Triticum aestivum Tubulin beta-5 chain (TUBB5)

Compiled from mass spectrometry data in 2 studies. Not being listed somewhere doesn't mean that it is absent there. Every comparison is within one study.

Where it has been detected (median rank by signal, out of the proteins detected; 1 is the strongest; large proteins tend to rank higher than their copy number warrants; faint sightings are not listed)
- root: rank 120 of 6100 (1 study)
- leaf: rank 760 of 4100 (1 study)

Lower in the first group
- leaves of hydroponically grown wheat seedlings (cultivar Leningradskaya 6); drought (20% PEG-6000, 8 days) vs control: 1.8× (n=3)